**Rbp4 (Retinol-binding protein 4), Rattus norvegicus**

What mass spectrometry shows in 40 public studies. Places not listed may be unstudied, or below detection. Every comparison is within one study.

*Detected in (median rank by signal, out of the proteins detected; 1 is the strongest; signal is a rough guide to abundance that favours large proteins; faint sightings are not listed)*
- cerebrospinal fluid | no. 83 of 730 (2 studies, 74 to 92)
- blood plasma | no. 77 of 230 (3 studies, 62 to 110)
- primary hepatocytes | no. 370 of 2200 (1 study)
- kidney | no. 520 of 4000 (6 studies, 220 to 2400)
- kidney tubules | no. 1000 of 5900 (1 study)
- liver | no. 860 of 3300 (13 studies, middle half 690 to 1000)
- lung | no. 1200 of 5100 (3 studies, 950 to 1300)
- primitive heart tube | no. 1500 of 7100 (1 study)
- urine | no. 860 of 1900 (1 study)
- bronchoalveolar lavage fluid | no. 680 of 1100 (1 study)
- right atrium | no. 1600 of 5700 (1 study)
- left atrium | no. 1600 of 5600 (1 study)
- heart | no. 1500 of 4300 (8 studies, middle half 1100 to 1800)
- heart left ventricle | no. 1400 of 3300 (2 studies, 980 to 1800)
- glomerulus | no. 1900 of 6200 (1 study)
- heart primordium | no. 2300 of 7200 (1 study)
- skeletal muscle | no. 1600 of 3400 (1 study)
- right ventricle | no. 2000 of 5300 (1 study)
- testis | no. 1500 of 2900 (3 studies, 1300 to 3200)
- left ventricle | no. 2200 of 5400 (1 study)
- neurointermediate lobe of pituitary | no. 2700 of 7400 (2 studies, 2300 to 3200)
- ovary | no. 1600 of 2400 (1 study)

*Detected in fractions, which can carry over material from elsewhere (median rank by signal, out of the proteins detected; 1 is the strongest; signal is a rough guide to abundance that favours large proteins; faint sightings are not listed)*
- primary hepatocytes, culture medium | no. 60 of 720 (1 study)
- liver, microsomes | no. 570 of 5400 (1 study)
- outer renal cortex, depleted of abundant proteins | no. 400 of 1500 (1 study)

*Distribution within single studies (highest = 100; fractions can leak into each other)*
- kidney 100, liver 56, heart 23, lung 16, down to spleen 4
- kidney 100, lung 47, skeletal muscle 30, testis 12

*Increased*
- hearts of young Sprague-Dawley rats, males and females pooled | doxorubicin vs saline | 2.2× (n=6)
- ventricular heart tissue of 3-week-old rats | Rbm20 knockout vs wild type | 2.2× (n=8)
- liver of adult female Wistar rats | pregnancy (day 18 of gestation) vs non-pregnant | 1.6× (n=7)
- lung tissue of rats | 3 h after oleic acid vs before treatment | 4× (n=3)
- spinal cord of adult Sprague-Dawley rats | cryoapplication spinal cord injury site vs intact (15 h) | 10× (n=2)

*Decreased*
- blood serum of adult rats | Walker 256 tumour-bearing vs healthy control, both sedentary | 2.2× (n=5)
- blood serum of adult rats | trained Walker 256 tumour-bearing vs healthy sedentary control | 2.1× (n=5)

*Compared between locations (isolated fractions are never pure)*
- Rattus norvegicus | brain vs liver | quantified only in liver (n=3)
- Rattus norvegicus | kidney vs lung | 7× higher (n=8, technical repeats)
- Rattus norvegicus | kidney vs liver | 2.3× higher (n=3)
- Rattus norvegicus | tubules vs glomeruli, after ex vivo perifusion | 3.4× higher (n=3)
- heart tissue of rats | left atrium vs left ventricle | 1.6× higher (n=3)
- Rattus norvegicus | liver vs brain | 17× higher (n=8, technical repeats)
- Rattus norvegicus | lung vs kidney | 2.3× lower (n=4)
- Rattus norvegicus | skeletal muscle vs heart | 2.3× lower (n=8, technical repeats)
- Rattus norvegicus | leg muscle vs kidney | 3× lower (n=4)
- Rattus norvegicus | testis vs liver, both fresh frozen | 2.4× lower (n=4)
- Rattus norvegicus | testis vs kidney | 8.3× lower (n=4)
- Rattus norvegicus | testis vs liver | 2.9× lower (n=3)